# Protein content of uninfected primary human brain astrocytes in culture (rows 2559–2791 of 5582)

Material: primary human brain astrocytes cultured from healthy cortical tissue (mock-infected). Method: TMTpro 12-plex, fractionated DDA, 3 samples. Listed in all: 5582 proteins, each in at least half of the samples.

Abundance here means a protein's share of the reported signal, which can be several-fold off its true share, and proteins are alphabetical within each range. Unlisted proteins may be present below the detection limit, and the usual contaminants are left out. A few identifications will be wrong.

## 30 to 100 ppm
  AAAS (Aladin)
  ABAT (4-aminobutyrate aminotransferase, mitochondrial)
  ABHD14B (Putative protein-lysine deacylase ABHD14B)
  ABR (Active breakpoint cluster region-related protein)
  ACADL (Long-chain specific acyl-CoA dehydrogenase, mitochondrial)
  ACADS (Short-chain specific acyl-CoA dehydrogenase, mitochondrial)
  ACBD5 (Acyl-CoA-binding domain-containing protein 5)
  ACP1 (Low molecular weight phosphotyrosine protein phosphatase)
  ADA (Adenosine deaminase)
  ADPRS (ADP-ribosylhydrolase ARH3)
  ADSL (Adenylosuccinate lyase)
  AGA (N(4)-(beta-N-acetylglucosaminyl)-L-asparaginase)
  AGPAT5 (1-acyl-sn-glycerol-3-phosphate acyltransferase epsilon)
  ALDH1A2 (Retinal dehydrogenase 2)
  ANO10 (Anoctamin-10)
  ARF5 (ADP-ribosylation factor 5)
  ARFGAP2 (ADP-ribosylation factor GTPase-activating protein 2)
  ATP13A2 (Polyamine-transporting ATPase 13A2)
  ATXN10 (Ataxin-10)
  AUH (Methylglutaconyl-CoA hydratase, mitochondrial)
  BAG3 (BAG family molecular chaperone regulator 3)
  BCKDK (Branched-chain alpha-ketoacid dehydrogenase kinase)
  BCL10 (B-cell lymphoma/leukemia 10)
  BCS1L (Mitochondrial chaperone BCS1)
  BET1 (BET1 homolog)
  BLVRB (Flavin reductase (NADPH))
  BMS1 (Ribosome biogenesis protein BMS1 homolog)
  BRIX1 (Ribosome biogenesis protein BRX1 homolog)
  CARM1 (Histone-arginine methyltransferase CARM1)
  CAVIN2 (Caveolae-associated protein 2)
  CCDC134 (Coiled-coil domain-containing protein 134)
  CDV3 (Protein CDV3 homolog)
  CELF1 (CUGBP Elav-like family member 1)
  CERCAM (Inactive glycosyltransferase 25 family member 3)
  CERS5 (Ceramide synthase 5)
  CHORDC1 (Cysteine and histidine-rich domain-containing protein 1)
  CIAPIN1 (Anamorsin)
  COG4 (Conserved oligomeric Golgi complex subunit 4)
  CORO7 (Coronin-7)
  CPNE2 (Copine-2)
  CPSF2 (Cleavage and polyadenylation specificity factor subunit 2)
  CRKL (Crk-like protein)
  CRNKL1 (Crooked neck-like protein 1)
  CSNK1D (Casein kinase I isoform delta)
  CSTF2 (Cleavage stimulation factor subunit 2)
  CTHRC1 (Collagen triple helix repeat-containing protein 1)
  CYBC1 (Cytochrome b-245 chaperone 1)
  DAD1 (Dolichyl-diphosphooligosaccharide--protein glycosyltransferase subunit DAD1)
  DCAF8 (DDB1- and CUL4-associated factor 8)
  DCAKD (Dephospho-CoA kinase domain-containing protein)
  DCTN4 (Dynactin subunit 4)
  DCUN1D1 (DCN1-like protein 1)
  DDX39A (ATP-dependent RNA helicase DDX39A)
  DDX56 (Probable ATP-dependent RNA helicase DDX56)
  DEGS1 (Sphingolipid delta(4)-desaturase DES1)
  DHODH (Dihydroorotate dehydrogenase (quinone), mitochondrial)
  DMAC2L (ATP synthase subunit s, mitochondrial)
  DNAJC16 (DnaJ homolog subfamily C member 16)
  DPP4 (Dipeptidyl peptidase 4)
  DPYSL4 (Dihydropyrimidinase-related protein 4)
  DRG2 (Developmentally-regulated GTP-binding protein 2)
  DYNLL2 (Dynein light chain 2, cytoplasmic)
  EBP (3-beta-hydroxysteroid-Delta(8),Delta(7)-isomerase)
  EEF1A2 (Elongation factor 1-alpha 2)
  EFR3A (Protein EFR3 homolog A)
  EI24 (Etoposide-induced protein 2.4 homolog)
  EIF2AK4 (eIF-2-alpha kinase GCN2)
  EIF2B1 (Translation initiation factor eIF2B subunit alpha)
  EIF2B2 (Translation initiation factor eIF2B subunit beta)
  ELMO2 (Engulfment and cell motility protein 2)
  EMILIN1 (EMILIN-1)
  ENO3 (Beta-enolase)
  ERGIC2 (Endoplasmic reticulum-Golgi intermediate compartment protein 2)
  EXD2 (Exonuclease 3'-5' domain-containing protein 2)
  EXOC5 (Exocyst complex component 5)
  EXOSC1 (Exosome complex component CSL4)
  FADS3 (Fatty acid desaturase 3)
  FAM234A (Protein FAM234A)
  FIP1L1 (Pre-mRNA 3'-end-processing factor FIP1)
  FMNL2 (Formin-like protein 2)
  GADD45GIP1 (Large ribosomal subunit protein mL64)
  GALC (Galactocerebrosidase)
  GLUL (Glutamine synthetase)
  GLYR1 (Cytokine-like nuclear factor N-PAC)
  GNB4 (Guanine nucleotide-binding protein subunit beta-4)
  GOLT1B (Vesicle transport protein GOT1B)
  GOSR2 (Golgi SNAP receptor complex member 2)
  GRN (Progranulin)
  GULP1 (PTB domain-containing engulfment adapter protein 1)
  H3-3A (Histone H3.3)
  HAGH (Hydroxyacylglutathione hydrolase, mitochondrial)
  HMGB3 (High mobility group protein B3)
  HOOK3 (Protein Hook homolog 3)
  IFIT5 (Interferon-induced protein with tetratricopeptide repeats 5)
  IGF1R (Insulin-like growth factor 1 receptor)
  INTS13 (Integrator complex subunit 13)
  IRGQ (Immunity-related GTPase family Q protein)
  KPNA3 (Importin subunit alpha-4)
  LAMC3 (Laminin subunit gamma-3)
  LARP4B (La-related protein 4B)
  LDLR (Low-density lipoprotein receptor)
  LRRC8A (Volume-regulated anion channel subunit LRRC8A)
  LSM7 (U6 snRNA-associated Sm-like protein LSm7)
  LSM8 (U6 snRNA-associated Sm-like protein LSm8)
  LYRM4 (LYR motif-containing protein 4)
  MAD2L1 (Mitotic spindle assembly checkpoint protein MAD2A)
  MAN1A2 (Mannosyl-oligosaccharide 1,2-alpha-mannosidase IB)
  MARCHF5 (E3 ubiquitin-protein ligase MARCHF5)
  METTL3 (N(6)-adenosine-methyltransferase catalytic subunit METTL3)
  MFN1 (Mitofusin-1)
  MGRN1 (E3 ubiquitin-protein ligase MGRN1)
  MGST2 (Microsomal glutathione S-transferase 2)
  MIA2 (Melanoma inhibitory activity protein 2)
  MMAA (Methylmalonic aciduria type A protein, mitochondrial)
  MMS19 (MMS19 nucleotide excision repair protein homolog)
  MRPL2 (Large ribosomal subunit protein uL2m)
  MRPL22 (Large ribosomal subunit protein uL22m)
  MRPL27 (Large ribosomal subunit protein bL27m)
  MRPL4 (Large ribosomal subunit protein uL4m)
  MRPL41 (Large ribosomal subunit protein mL41)
  MRPS16 (Small ribosomal subunit protein bS16m)
  MSI2 (RNA-binding protein Musashi homolog 2)
  MTCH1 (Mitochondrial carrier homolog 1)
  MX2 (Interferon-induced GTP-binding protein Mx2)
  MYG1 (MYG1 exonuclease)
  MYH11 (Myosin-11)
  NAT14 (Probable N-acetyltransferase 14)
  NDUFAF1 (Complex I intermediate-associated protein 30, mitochondrial)
  NDUFAF7 (Protein arginine methyltransferase NDUFAF7, mitochondrial)
  NDUFB7 (NADH dehydrogenase [ubiquinone] 1 beta subcomplex subunit 7)
  NEDD8 (Ubiquitin-like protein NEDD8)
  NF2 (Merlin)
  NHP2 (H/ACA ribonucleoprotein complex subunit 2)
  NME4 (Nucleoside diphosphate kinase, mitochondrial)
  NOL6 (Nucleolar protein 6)
  NT5C (5'(3')-deoxyribonucleotidase, cytosolic type)
  NTPCR (Cancer-related nucleoside-triphosphatase)
  NUP188 (Nucleoporin NUP188)
  NUP37 (Nucleoporin Nup37)
  NXN (Nucleoredoxin)
  PARN (Poly(A)-specific ribonuclease PARN)
  PEAK1 (Inactive tyrosine-protein kinase PEAK1)
  PFAS (Phosphoribosylformylglycinamidine synthase)
  PFDN2 (Prefoldin subunit 2)
  PGM2L1 (Glucose 1,6-bisphosphate synthase)
  PHLDB2 (Pleckstrin homology-like domain family B member 2)
  PLSCR1 (Phospholipid scramblase 1)
  PMM2 (Phosphomannomutase 2)
  POLR1E (DNA-directed RNA polymerase I subunit RPA49)
  POLR2C (DNA-directed RNA polymerase II subunit RPB3)
  PPIH (Peptidyl-prolyl cis-trans isomerase H)
  PPIL1 (Peptidyl-prolyl cis-trans isomerase-like 1)
  PPP4R3A (Serine/threonine-protein phosphatase 4 regulatory subunit 3A)
  PPP5C (Serine/threonine-protein phosphatase 5)
  PSMB10 (Proteasome subunit beta type-10)
  PSMD10 (26S proteasome non-ATPase regulatory subunit 10)
  PTBP3 (Polypyrimidine tract-binding protein 3)
  PTGIS (Prostacyclin synthase)
  PVR (Poliovirus receptor)
  QDPR (Dihydropteridine reductase)
  RAB24 (Ras-related protein Rab-24)
  RAPH1 (Ras-associated and pleckstrin homology domains-containing protein 1)
  RBM27 (RNA-binding protein 27)
  RBMS1 (RNA-binding motif, single-stranded-interacting protein 1)
  REEP3 (Receptor expression-enhancing protein 3)
  RETREG3 (Reticulophagy regulator 3)
  RFC4 (Replication factor C subunit 4)
  RNF20 (E3 ubiquitin-protein ligase BRE1A)
  RPL37 (Large ribosomal subunit protein eL37)
  RPL7L1 (Ribosomal protein uL30-like)
  RPS6KA3 (Ribosomal protein S6 kinase alpha-3)
  RSPRY1 (RING finger and SPRY domain-containing protein 1)
  RTN2 (Reticulon-2)
  RUFY2 (RUN and FYVE domain-containing protein 2)
  S100A4 (Protein S100-A4)
  SCFD2 (Sec1 family domain-containing protein 2)
  SEC24A (Protein transport protein Sec24A)
  SF3B4 (Splicing factor 3B subunit 4)
  SLC12A2 (Solute carrier family 12 member 2)
  SLC15A4 (Solute carrier family 15 member 4)
  SLC25A22 (Mitochondrial glutamate carrier 1)
  SLC25A46 (Mitochondrial outer membrane protein SLC25A46)
  SLIT3 (Slit homolog 3 protein)
  SMPD4 (Sphingomyelin phosphodiesterase 4)
  SNCA (Alpha-synuclein)
  SP100 (Nuclear autoantigen Sp-100)
  SPAG9 (C-Jun-amino-terminal kinase-interacting protein 4)
  SPG21 (Maspardin)
  SPG7 (Mitochondrial inner membrane m-AAA protease component paraplegin)
  SRM (Spermidine synthase)
  SRPK2 (SRSF protein kinase 2)
  SSR3 (Translocon-associated protein subunit gamma)
  STK38L (Serine/threonine-protein kinase 38-like)
  STX8 (Syntaxin-8)
  SUOX (Sulfite oxidase, mitochondrial)
  SYAP1 (Synapse-associated protein 1)
  SYVN1 (E3 ubiquitin-protein ligase synoviolin)
  TASOR (Protein TASOR)
  TBCD (Tubulin-specific chaperone D)
  TFIP11 (Tuftelin-interacting protein 11)
  THOC5 (THO complex subunit 5)
  TIMP3 (Metalloproteinase inhibitor 3)
  TMA7 (Translation machinery-associated protein 7)
  TMEM192 (Transmembrane protein 192)
  TMEM63B (Mechanosensitive cation channel TMEM63B)
  TMLHE (Trimethyllysine dioxygenase, mitochondrial)
  TNPO3 (Transportin-3)
  TOMM34 (Mitochondrial import receptor subunit TOM34)
  TRIM56 (E3 ubiquitin-protein ligase TRIM56)
  TSPAN9 (Tetraspanin-9)
  TTC1 (Tetratricopeptide repeat protein 1)
  TUBA1C (Tubulin alpha-1C chain)
  TUBG1 (Tubulin gamma-1 chain)
  TXNRD2 (Thioredoxin reductase 2, mitochondrial)
  UAP1 (UDP-N-acetylhexosamine pyrophosphorylase)
  UBFD1 (Ubiquitin domain-containing protein UBFD1)
  UBR5 (E3 ubiquitin-protein ligase UBR5)
  UTP14A (U3 small nucleolar RNA-associated protein 14 homolog A)
  UTP15 (U3 small nucleolar RNA-associated protein 15 homolog)
  UTP6 (U3 small nucleolar RNA-associated protein 6 homolog)
  VAC14 (Protein VAC14 homolog)
  VKORC1 (Vitamin K epoxide reductase complex subunit 1)
  VPS25 (Vacuolar protein-sorting-associated protein 25)
  WASHC4 (WASH complex subunit 4)
  WASHC5 (WASH complex subunit 5)
  WDR44 (WD repeat-containing protein 44)
  WDR5 (WD repeat-containing protein 5)
  XRCC1 (DNA repair protein XRCC1)
  YTHDC1 (YTH domain-containing protein 1)
  YTHDF2 (YTH domain-containing family protein 2)
  YY1 (Transcriptional repressor protein YY1)
  ZC3H15 (Zinc finger CCCH domain-containing protein 15)
  ZFYVE1 (Zinc finger FYVE domain-containing protein 1)